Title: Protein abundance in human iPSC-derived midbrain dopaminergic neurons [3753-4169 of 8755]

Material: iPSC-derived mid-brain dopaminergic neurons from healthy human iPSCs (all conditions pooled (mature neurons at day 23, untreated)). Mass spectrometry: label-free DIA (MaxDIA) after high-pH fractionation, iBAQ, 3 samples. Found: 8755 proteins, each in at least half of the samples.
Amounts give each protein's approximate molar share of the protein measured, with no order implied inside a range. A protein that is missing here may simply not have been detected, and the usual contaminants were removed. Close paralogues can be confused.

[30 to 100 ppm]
• ACTBL2 Beta-actin-like protein 2
• AGFG1 Arf-GAP domain and FG repeat-containing protein 1
• AHCTF1 Protein ELYS
• ARHGEF11 Rho guanine nucleotide exchange factor 11
• ARMC6 Armadillo repeat-containing protein 6
• ASAP1 Arf-GAP with SH3 domain, ANK repeat and PH domain-containing protein 1
• ASPH Aspartyl/asparaginyl beta-hydroxylase
• ASS1 Argininosuccinate synthase
• ATXN2 Ataxin 2
• CACNB3 Voltage-dependent L-type calcium channel subunit beta-3
• CCN2 CCN family member 2
• CDK19 Cyclin-dependent kinase 19
• CDKN2D Cyclin-dependent kinase 4 inhibitor D
• CLSTN3 Calsyntenin-3
• CLU Clusterin
• CNOT8 CCR4-NOT transcription complex subunit 8
• COG8 Conserved oligomeric Golgi complex subunit 8
• CRYAB Alpha-crystallin B chain
• CYGB Cytoglobin
• CYP51A1 Lanosterol 14-alpha demethylase
• DCK Deoxycytidine kinase
• DCUN1D1 DCN1-like protein 1
• DMXL2 DmX-like protein 2
• DNASE2 Deoxyribonuclease-2-alpha
• EIF4E2 Eukaryotic translation initiation factor 4E type 2
• ELN Elastin
• EXOSC3 Exosome complex component RRP40
• GABPA GA-binding protein alpha chain
• GGA3 ADP-ribosylation factor-binding protein GGA3
• GPN3 GPN-loop GTPase 3
• GRIK3 Glutamate receptor ionotropic, kainate 3
• IVNS1ABP Influenza virus NS1A-binding protein
• KBTBD6 Kelch repeat and BTB domain-containing protein 6
• KPNA1 Importin subunit alpha-5
• MON1B Vacuolar fusion protein MON1 homolog B
• MRFAP1 MORF4 family-associated protein 1
• MRPL28 Large ribosomal subunit protein bL28m
• MTMR7 Phosphatidylinositol-3-phosphate phosphatase MTMR7
• MTTP Microsomal triglyceride transfer protein large subunit
• NECAB2 N-terminal EF-hand calcium-binding protein 2
• NEK9 Serine/threonine-protein kinase Nek9
• NQO2 Ribosyldihydronicotinamide dehydrogenase [quinone]
• PDK1 [Pyruvate dehydrogenase (acetyl-transferring)] kinase isozyme 1, mitochondrial
• PHF23 PHD finger protein 23
• PIK3C2B Phosphatidylinositol 4-phosphate 3-kinase C2 domain-containing subunit beta
• PIK3C3 Phosphatidylinositol 3-kinase catalytic subunit type 3
• PIP4P2 Type 2 phosphatidylinositol 4,5-bisphosphate 4-phosphatase
• PRP4K Serine/threonine-protein kinase PRP4 homolog
• PSMF1 Proteasome inhibitor PI31 subunit
• PTPN9 Tyrosine-protein phosphatase non-receptor type 9
• PTS 6-pyruvoyl tetrahydrobiopterin synthase
• RAB27B Ras-related protein Rab-27B
• RAD50 DNA repair protein RAD50
• RETREG3 Reticulophagy regulator 3
• RIN2 Ras and Rab interactor 2
• RIT1 GTP-binding protein Rit1
• RNF20 E3 ubiquitin-protein ligase BRE1A
• RNGTT mRNA-capping enzyme
• RPGR X-linked retinitis pigmentosa GTPase regulator
• RRM1 Ribonucleoside-diphosphate reductase large subunit
• SBF2 Myotubularin-related protein 13
• SCOC Short coiled-coil protein
• SEC61A1 Protein transport protein Sec61 subunit alpha isoform 1
• SEL1L Protein sel-1 homolog 1
• SLC1A4 Neutral amino acid transporter A
• SLC25A14 Brain mitochondrial carrier protein 1
• SLC25A29 Mitochondrial basic amino acids transporter
• SLIT2 Slit homolog 2 protein
• SNX17 Sorting nexin-17
• STAG2 Cohesin subunit SA-2
• STARD7 StAR-related lipid transfer protein 7, mitochondrial
• TBL1XR1 F-box-like/WD repeat-containing protein TBL1XR1
• TCEA2 Transcription elongation factor A protein 2
• TCF20 Transcription factor 20
• TEX264 Testis-expressed protein 264
• THOC6 THO complex subunit 6
• TIMM21 Mitochondrial import inner membrane translocase subunit Tim21
• TLE3 TLE family member 3, transcriptional corepressor
• TM7SF3 Transmembrane 7 superfamily member 3
• TMEM30A Cell cycle control protein 50A
• TMX2 Thioredoxin-related transmembrane protein 2
• TNIP1 TNFAIP3-interacting protein 1
• TOX4 TOX high mobility group box family member 4
• TRIM24 Transcription intermediary factor 1-alpha
• TSEN34 tRNA-splicing endonuclease subunit Sen34
• TTC9 Tetratricopeptide repeat protein 9A
• TUT7 Terminal uridylyltransferase 7
• UBE2A Ubiquitin-conjugating enzyme E2 A
• UBXN6 UBX domain-containing protein 6
• USP31 Ubiquitin carboxyl-terminal hydrolase 31
• XRCC1 DNA repair protein XRCC1
• YME1L1 ATP-dependent zinc metalloprotease YME1L1
• ZBTB10 Zinc finger and BTB domain-containing protein 10
• ZNF629 Zinc finger protein 629

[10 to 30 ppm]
• ABCB10 ATP-binding cassette sub-family B member 10, mitochondrial
• ACOT8 Acyl-coenzyme A thioesterase 8
• ACTMAP Actin maturation protease
• ADRM1 Proteasomal ubiquitin receptor ADRM1
• AGPAT3 1-acyl-sn-glycerol-3-phosphate acyltransferase gamma
• AGPAT5 1-acyl-sn-glycerol-3-phosphate acyltransferase epsilon
• AJM1 Apical junction component 1 homolog
• AKAP8 A-kinase anchor protein 8
• AKTIP AKT-interacting protein
• ANKRD50 Ankyrin repeat domain-containing protein 50
• AP4S1 AP-4 complex subunit sigma-1
• APLP1 Amyloid beta precursor like protein 1
• APPL2 DCC-interacting protein 13-beta
• ARID2 AT-rich interactive domain-containing protein 2
• ARIH1 E3 ubiquitin-protein ligase ARIH1
• ASPSCR1 Tether containing UBX domain for GLUT4
• ATG4B Cysteine protease ATG4B
• ATG5 Autophagy protein 5
• ATG9A Autophagy-related protein 9A
• ATP11C Phospholipid-transporting ATPase IG
• ATP1B2 Sodium/potassium-transporting ATPase subunit beta-2
• ATPAF1 ATP synthase mitochondrial F1 complex assembly factor 1
• ATPAF2 ATP synthase mitochondrial F1 complex assembly factor 2
• B3GLCT Beta-1,3-glucosyltransferase
• BABAM1 BRISC and BRCA1-A complex member 1
• BACH2 Transcription regulator protein BACH2
• BOD1L1 Biorientation of chromosomes in cell division protein 1-like 1
• BRSK2 Serine/threonine-protein kinase BRSK2
• BTAF1 TATA-binding protein-associated factor 172
• C2CD4C C2 calcium-dependent domain-containing protein 4C
• CAMK2A Calcium/calmodulin-dependent protein kinase type II subunit alpha
• CAND2 Cullin-associated NEDD8-dissociated protein 2
• CASKIN1 Caskin-1
• CASP6 Caspase-6
• CBARP Voltage-dependent calcium channel beta subunit-associated regulatory protein
• CCDC112 Coiled-coil domain-containing protein 112
• CCDC120 Coiled-coil domain-containing protein 120
• CCDC127 Coiled-coil domain-containing protein 127
• CCDC59 Thyroid transcription factor 1-associated protein 26
• CD36 Platelet glycoprotein 4
• CDK1 Cyclin-dependent kinase 1
• CELSR3 Cadherin EGF LAG seven-pass G-type receptor 3
• CERS6 Ceramide synthase 6
• CHAC2 Glutathione-specific gamma-glutamylcyclotransferase 2
• CHERP Calcium homeostasis endoplasmic reticulum protein
• CHKA Choline kinase alpha
• CHMP5 Charged multivesicular body protein 5
• CHSY3 Chondroitin sulfate synthase 3
• CIAO1 Probable cytosolic iron-sulfur protein assembly protein CIAO1
• CIAO3 Cytosolic iron-sulfur assembly component 3
• CNOT6L CCR4-NOT transcription complex subunit 6-like
• CNTNAP5 Contactin-associated protein-like 5
• COG4 Conserved oligomeric Golgi complex subunit 4
• COIL Coilin
• COMMD2 COMM domain-containing protein 2
• COMMD9 COMM domain-containing protein 9
• COPS6 COP9 signalosome complex subunit 6
• COQ5 2-methoxy-6-polyprenyl-1,4-benzoquinol methylase, mitochondrial
• COQ7 NADPH-dependent 3-demethoxyubiquinone 3-hydroxylase, mitochondrial
• CRELD2 Protein disulfide isomerase CRELD2
• CRTC1 CREB-regulated transcription coactivator 1
• CRYZL1 Quinone oxidoreductase-like protein 1
• CSNK1D Casein kinase I isoform delta
• CTDNEP1 CTD nuclear envelope phosphatase 1
• CWC27 Spliceosome-associated protein CWC27 homolog
• DCAF15 DDB1- and CUL4-associated factor 15
• DDRGK1 DDRGK domain-containing protein 1
• DDX50 ATP-dependent RNA helicase DDX50
• DENND10/DENND10P1 DENN domain-containing protein 10
• DERA Deoxyribose-phosphate aldolase
• DHRS1 Dehydrogenase/reductase SDR family member 1
• DHX29 ATP-dependent RNA helicase DHX29
• DHX37 Probable ATP-dependent RNA helicase DHX37
• DIAPH1 Protein diaphanous homolog 1
• DMAC2 Distal membrane-arm assembly complex protein 2
• DNMT1 DNA (cytosine-5)-methyltransferase 1
• DNMT3A DNA (cytosine-5)-methyltransferase 3A
• DPP9 Dipeptidyl peptidase 9
• ECE1 Endothelin-converting enzyme 1
• ECEL1 Endothelin-converting enzyme-like 1
• EFCAB14 EF-hand calcium-binding domain-containing protein 14
• EHBP1 EH domain-binding protein 1
• EIF2B2 Translation initiation factor eIF2B subunit beta
• EIPR1 EARP and GARP complex-interacting protein 1
• EMC2 ER membrane protein complex subunit 2
• EML2 Echinoderm microtubule-associated protein-like 2
• EOLA1/EOLA2 Protein EOLA1
• EXOG Nuclease EXOG, mitochondrial
• EXOSC1 Exosome complex component CSL4
• F13A1 Coagulation factor XIII A chain
• FAM114A2 Protein FAM114A2
• FAM120B Constitutive coactivator of peroxisome proliferator-activated receptor gamma
• FAM133A/FAM133B Protein FAM133A
• FAM162A Protein FAM162A
• FAM169A Soluble lamin-associated protein of 75 kDa
• FAM222B Protein FAM222B
• FARS2 Phenylalanine--tRNA ligase, mitochondrial
• FAXC Failed axon connections homolog
• FBXL17 F-box/LRR-repeat protein 17
• FCHO2 F-BAR domain only protein 2
• FCHSD2 F-BAR and double SH3 domains protein 2
• FERRY3 Ferry endosomal RAB5 effector complex subunit 3
• FGF14 Fibroblast growth factor 14
• FHIP2A FHF complex subunit HOOK interacting protein 2A
• FHIP2B FHF complex subunit HOOK-interacting protein 2B
• FTSJ3 pre-rRNA 2'-O-ribose RNA methyltransferase FTSJ3
• GATC Glutamyl-tRNA(Gln) amidotransferase subunit C, mitochondrial
• GET1 Guided entry of tail-anchored proteins factor 1
• GFOD2 Glucose-fructose oxidoreductase domain-containing protein 2
• GGA1 ADP-ribosylation factor-binding protein GGA1
• GIGYF2 GRB10-interacting GYF protein 2
• GLIPR2 Golgi-associated plant pathogenesis-related protein 1
• GLT8D1 Glycosyltransferase 8 domain-containing protein 1
• GNPDA2 Glucosamine-6-phosphate deaminase 2
• GPC1 Glypican-1
• GPR107 Protein GPR107
• GPT2 Alanine aminotransferase 2
• GPX7 Glutathione peroxidase 7
• GRIP1 Glutamate receptor-interacting protein 1
• GTF2E1 General transcription factor IIE subunit 1
• GTF3C4 General transcription factor 3C polypeptide 4
• GTPBP8 GTP-binding protein 8
• GYG1 Glycogenin-1
• H1-1 Histone H1.1
• HAS1 Hyaluronan synthase 1
• HECTD1 E3 ubiquitin-protein ligase HECTD1
• HERC1 Probable E3 ubiquitin-protein ligase HERC1
• HGH1 Protein HGH1 homolog
• HK2 Hexokinase-2
• HSD17B7 3-keto-steroid reductase/17-beta-hydroxysteroid dehydrogenase 7
• HYCC1 Hyccin
• IFT25 Intraflagellar transport protein 25 homolog
• ILVBL 2-hydroxyacyl-CoA lyase 2
• INTS13 Integrator complex subunit 13
• INTS14 Integrator complex subunit 14
• IQSEC1 IQ motif and SEC7 domain-containing protein 1
• ISG15 Ubiquitin-like protein ISG15
• ISL2/ISL1 Insulin gene enhancer protein ISL-2
• ITGA6 Integrin alpha-6
• JAZF1 Juxtaposed with another zinc finger protein 1
• KAT5 Histone acetyltransferase KAT5
• KCNH2 Voltage-gated inwardly rectifying potassium channel KCNH2
• KXD1 KxDL motif-containing protein 1
• LARP4B La-related protein 4B
• LCORL Ligand-dependent nuclear receptor corepressor-like protein
• LIG3 DNA ligase 3
• LINGO1 Leucine-rich repeat and immunoglobulin-like domain-containing nogo receptor-interacting protein 1
• LIPE Hormone-sensitive lipase
• LMCD1 LIM and cysteine-rich domains protein 1
• LONRF2 LON peptidase N-terminal domain and RING finger protein 2
• LRCH1 Leucine-rich repeat and calponin homology domain-containing protein 1
• LSM14A Protein LSM14 homolog A
• LTN1 E3 ubiquitin-protein ligase listerin
• M6PR Cation-dependent mannose-6-phosphate receptor
• MADD MAP kinase-activating death domain protein
• MAPK12 Mitogen-activated protein kinase 12
• MAPK14 Mitogen-activated protein kinase 14
• MAST1 Microtubule-associated serine/threonine-protein kinase 1
• MBTD1 MBT domain-containing protein 1
• MCM7 DNA replication licensing factor MCM7
• MGAT1 Alpha-1,3-mannosyl-glycoprotein 2-beta-N-acetylglucosaminyltransferase
• MID1 E3 ubiquitin-protein ligase Midline-1
• MORF4L2 Mortality factor 4-like protein 2
• MORN4 MORN repeat-containing protein 4
• MPI Mannose-6-phosphate isomerase
• MRPL10 Large ribosomal subunit protein uL10m
• MRPL3 Large ribosomal subunit protein uL3m
• MRPS16 Small ribosomal subunit protein bS16m
• MT-CO1 Cytochrome c oxidase subunit 1
• MTHFR Methylenetetrahydrofolate reductase (NADPH)
• MTX1 Metaxin-1
• MYBBP1A Myb-binding protein 1A
• MYL3/MYL1 Myosin light chain 3
• NADSYN1 Glutamine-dependent NAD(+) synthetase
• NARS2 Asparaginyl-tRNA synthetase
• NLGN3 Neuroligin-3
• NMNAT1 Nicotinamide/nicotinic acid mononucleotide adenylyltransferase 1
• NR2F6 Nuclear receptor subfamily 2 group F member 6
• NRP2 Neuropilin-2
• NUDCD1 NudC domain-containing protein 1
• NUDT1 Oxidized purine nucleoside triphosphate hydrolase
• NUP35 Nucleoporin NUP35
• ONECUT2 One cut domain family member 2
• P3H4 Endoplasmic reticulum protein SC65
• PALS2 Protein PALS2
• PAPOLA Poly(A) polymerase alpha
• PBK Lymphokine-activated killer T-cell-originated protein kinase
• PCDH9 Protocadherin-9
• PCLO Protein piccolo
• PDIA5 Protein disulfide-isomerase A5
• PGBD5 PiggyBac transposable element-derived protein 5
• PGGT1B Geranylgeranyl transferase type-1 subunit beta
• PGS1 CDP-diacylglycerol--glycerol-3-phosphate 3-phosphatidyltransferase, mitochondrial
• PHAX Phosphorylated adapter RNA export protein
• PHF2 Lysine-specific demethylase PHF2
• PHLDB1 Pleckstrin homology-like domain family B member 1
• PIGX GPI alpha-1,4-mannosyltransferase I, stabilizing subunit
• PIK3R4 Phosphoinositide 3-kinase regulatory subunit 4
• PJA2 E3 ubiquitin-protein ligase Praja-2
• PLCB1 1-phosphatidylinositol 4,5-bisphosphate phosphodiesterase beta-1
• PLOD1 Procollagen-lysine,2-oxoglutarate 5-dioxygenase 1
• PLXNB1 Plexin-B1
• PNKP Bifunctional polynucleotide phosphatase/kinase
• PNPLA8 Calcium-independent phospholipase A2-gamma
• PODXL2 Podocalyxin-like protein 2
• POGLUT1 Protein O-glucosyltransferase 1
• POGLUT2 Protein O-glucosyltransferase 2
• POP4 Ribonuclease P protein subunit p29
• POTEE POTE ankyrin domain family member E
• PPIC Peptidyl-prolyl cis-trans isomerase C
• PPP4C Serine/threonine-protein phosphatase 4 catalytic subunit
• PPP4R2 Serine/threonine-protein phosphatase 4 regulatory subunit 2
• PRMT2 Protein arginine N-methyltransferase 2
• PRMT3 Protein arginine N-methyltransferase 3
• PRMT8 Protein arginine N-methyltransferase 8
• PRRT2 Proline-rich transmembrane protein 2
• PTDSS1 Phosphatidylserine synthase 1
• PTGR3 Prostaglandin reductase 3
• PTOV1 Prostate tumor-overexpressed gene 1 protein
• PTPN2 Tyrosine-protein phosphatase non-receptor type 2
• PYGL Glycogen phosphorylase, liver form
• RALGAPB Ral GTPase-activating protein subunit beta
• RAP1GAP2 Rap1 GTPase-activating protein 2
• RBM15 RNA-binding protein 15
• RBM6 RNA-binding protein 6
• RBPJ Recombining binding protein suppressor of hairless
• RIMS1 Regulating synaptic membrane exocytosis protein 1
• RIOX1 Ribosomal oxygenase 1
• RITA1 RBPJ-interacting and tubulin-associated protein 1
• RNF126 E3 ubiquitin-protein ligase RNF126
• ROGDI Protein rogdi homolog
• RPP30 Ribonuclease P protein subunit p30
• RSBN1L Lysine-specific demethylase RSBN1L
• RTN4IP1 NAD(P)H oxidoreductase RTN4IP1, mitochondrial
• RXRB Retinoic acid receptor RXR-beta
• SBK1 Serine/threonine-protein kinase SBK1
• SCAF8 SR-related and CTD-associated factor 8
• SCRN3 Secernin-3
• SDE2 Splicing regulator SDE2
• SEH1L Nucleoporin SEH1
• SEMA4C Semaphorin-4C
• SEPHS2 Selenide, water dikinase 2
• SF3B4 Splicing factor 3B subunit 4
• SF3B5 Splicing factor 3B subunit 5
• SHANK2 SH3 and multiple ankyrin repeat domains protein 2
• SIAE Sialate O-acetylesterase
• SIPA1L2 Signal-induced proliferation-associated 1-like protein 2
• SLC12A9 Solute carrier family 12 member 9
• SLC22A17 Solute carrier family 22 member 17
• SLC30A7 Zinc transporter 7
• SLC30A9 Proton-coupled zinc antiporter SLC30A9, mitochondrial
• SLC4A8 Electroneutral sodium bicarbonate exchanger 1
• SLC66A2 Solute carrier family 66 member 2
• SLC7A6 Y+L amino acid transporter 2
• SMARCA1 SWI/SNF-related matrix-associated actin-dependent regulator of chromatin subfamily A member 1
• SMC2 Structural maintenance of chromosomes protein 2
• SMG6 Telomerase-binding protein EST1A
• SMIM20 Small integral membrane protein 20
• SNRNP35 U11/U12 small nuclear ribonucleoprotein 35 kDa protein
• SNTG1 Gamma-1-syntrophin
• SPATS2 Spermatogenesis-associated serine-rich protein 2
• SPPL2A Signal peptide peptidase-like 2A
• SSU72 RNA polymerase II subunit A C-terminal domain phosphatase SSU72
• STARD3NL STARD3 N-terminal-like protein
• STAT5B Signal transducer and activator of transcription 5B
• STK32C Serine/threonine-protein kinase 32C
• STMN3 Stathmin-3
• STT3B Dolichyl-diphosphooligosaccharide--protein glycosyltransferase subunit STT3B
• SUDS3 Sin3 histone deacetylase corepressor complex component SDS3
• SUPT4H1 Transcription elongation factor SPT4
• SYNE2 Nesprin-2
• TAF10 Transcription initiation factor TFIID subunit 10
• TARS2 Threonine--tRNA ligase, mitochondrial
• TARS3 Threonine--tRNA ligase 2, cytoplasmic
• TATDN1 Deoxyribonuclease TATDN1
• TBC1D5 TBC1 domain family member 5
• TCP11L1 T-complex protein 11-like protein 1
• TDRD3 Tudor domain-containing protein 3
• TK2 Thymidine kinase 2, mitochondrial
• TMEFF1 Tomoregulin-1
• TMOD3 Tropomodulin-3
• TMUB1 Transmembrane and ubiquitin-like domain-containing protein 1
• TNC Tenascin
• TPH1 Tryptophan 5-hydroxylase 1
• TRAPPC13 Trafficking protein particle complex subunit 13
• TRIM33 E3 ubiquitin-protein ligase TRIM33
• TRMT1 tRNA (guanine(26)-N(2))-dimethyltransferase
• TRMT6 tRNA (adenine(58)-N(1))-methyltransferase non-catalytic subunit TRM6
• TRRAP Transformation/transcription domain-associated protein
• TSTD2 Thiosulfate sulfurtransferase/rhodanese-like domain-containing protein 2
• TTC9C Tetratricopeptide repeat protein 9C
• TUBGCP3 Gamma-tubulin complex component 3
• TUSC2 Tumor suppressor candidate 2
• TXLNG Gamma-taxilin
• UBASH3B Ubiquitin-associated and SH3 domain-containing protein B
• UBL7 Ubiquitin-like protein 7
• UBP1 Upstream-binding protein 1
• UBQLN1 Ubiquilin-1
• UBTD2 Ubiquitin domain-containing protein 2
• URI1 Unconventional prefoldin RPB5 interactor 1
• USP8 Ubiquitin carboxyl-terminal hydrolase 8
• VASH1 Tubulinyl-Tyr carboxypeptidase 1
• VPS52 Vacuolar protein sorting-associated protein 52 homolog
• WDFY3 WD repeat and FYVE domain-containing protein 3
• WDR13 WD repeat-containing protein 13
• WDR45 WD repeat domain phosphoinositide-interacting protein 4
• WDR54 WD repeat-containing protein 54
• WDR6 tRNA (34-2'-O)-methyltransferase regulator WDR6
• XIAP E3 ubiquitin-protein ligase XIAP
• XXYLT1 Xyloside xylosyltransferase 1
• YIF1A Protein YIF1A
• YTHDF1 YTH domain-containing family protein 1
• ZC3H11A Zinc finger CCCH domain-containing protein 11A
• ZC3H4 Zinc finger CCCH domain-containing protein 4
• ZC3HC1 Zinc finger C3HC-type protein 1
• ZDHHC2 Palmitoyltransferase ZDHHC2
• ZFYVE27 Protrudin
• ZMYM4 Zinc finger MYM-type protein 4
• ZMYND8 MYND-type zinc finger-containing chromatin reader ZMYND8
• ZNF462 Zinc finger protein 462
• ZNF622 Cytoplasmic 60S subunit biogenesis factor ZNF622
• ZNRF1 E3 ubiquitin-protein ligase ZNRF1
• ZYG11B Protein zyg-11 homolog B